== TG 18:3_38:5 ==

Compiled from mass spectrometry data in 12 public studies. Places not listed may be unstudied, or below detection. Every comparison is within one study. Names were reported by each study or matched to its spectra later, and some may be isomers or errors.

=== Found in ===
  blood plasma (Homo sapiens)	4 studies
  liver (Mus musculus)	2 studies
  blood serum (Homo sapiens)	1 study
  umbilical cord blood plasma (Homo sapiens)	1 study
  liver tumor (Mus musculus)	1 study
  blood plasma (Mus musculus)	1 study
  white adipose tissue (Myotis lucifugus)	1 study
  liver (Rattus norvegicus)	1 study

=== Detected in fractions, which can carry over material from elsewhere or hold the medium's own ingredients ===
  SH-SY5Y cells, endolysosomes (Homo sapiens)	1 study

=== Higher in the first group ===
  long-chain triglyceride ketogenic diet vs control diet — plasma of mice bearing A375 human melanoma xenografts — 1.8x (n=11)
  LCT-MCT ketogenic diet vs control diet — plasma of mice bearing A375 human melanoma xenografts — 1.7x (n=10)
  long-chain triglyceride ketogenic diet vs control diet — plasma of mice bearing WM3000 human melanoma xenografts — 3x (n=12)
  LCT-MCT ketogenic diet vs control diet — plasma of mice bearing WM3000 human melanoma xenografts — 2.9x (n=12); this study has 3 more such comparisons
  high fat diet vs control diet, both PBS injected — liver of adult male C57BL/6N mice — 4.1x (n=4)

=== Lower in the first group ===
  chronic 10% CCl4 vs olive oil control — liver of adult male mice — 1.7x (n=6)